## Serine/threonine-protein kinase SIK1 (SIK1), Homo sapiens

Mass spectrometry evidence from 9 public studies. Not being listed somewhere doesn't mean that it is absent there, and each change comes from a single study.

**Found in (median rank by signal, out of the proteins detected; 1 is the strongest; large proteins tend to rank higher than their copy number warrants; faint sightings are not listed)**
choroid plexus organoids — rank 1700 of 6300 (1 study)

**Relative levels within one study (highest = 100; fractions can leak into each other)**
SUM149PT cells 100, MDA-MB-157 cells 98, HCC1143 cells 94, BT-20 cells 94, down to T47D cells 29

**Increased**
human A431 epidermoid carcinoma cells | gefitinib (48 h) vs untreated, both with control siRNA | 1.4-fold (n=3)
adrenal gland tissue from children | adrenocortical tumour vs normal adrenal tissue | 1.9-fold (n=32)
human Huh7 hepatoma cells | 10 mM FAC with copper vs untreated | 1.6-fold (n=4)

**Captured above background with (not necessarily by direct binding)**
streptavidin pull-downs of biotinylated proteins from human RKO cells expressing TurboID-TRIM52 vs streptavidin pull-downs of biotinylated proteins from human RKO cells expressing TurboID-EGFP | TurboID-TRIM52 pull-down vs TurboID-EGFP pull-down, both with epoxomicin | 2.9-fold (n=3)

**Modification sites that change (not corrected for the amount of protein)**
S435 phosphorylation (P57059): human BL-2 Burkitt lymphoma cells | 30 min anti-IgM stimulation vs unstimulated, both with DMSO solvent | 1.6-fold higher (n=2)
S575 phosphorylation (P57059): human liver cancer cells | PIM3 overexpression vs control | 2.1-fold higher (n=3)
S575 phosphorylation (P57059): human retinal pigment epithelial cells | USP7 inhibitor (4 h) vs untreated | 1.3-fold higher (n=2)